== MNAT (Menage a trois) TFIIH subunit (mnat-1), Caenorhabditis elegans ==

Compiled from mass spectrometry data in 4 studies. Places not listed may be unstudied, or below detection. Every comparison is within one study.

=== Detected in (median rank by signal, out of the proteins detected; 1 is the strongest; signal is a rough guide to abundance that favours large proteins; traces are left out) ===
  whole body; no. 3300 of 5000 (2 studies, 3100 to 3400)
  young adult; no. 3600 of 5400 (1 study)

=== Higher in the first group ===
  ufd-3 mutant vs wild type — whole Caenorhabditis elegans worms — 2.9x (n=3)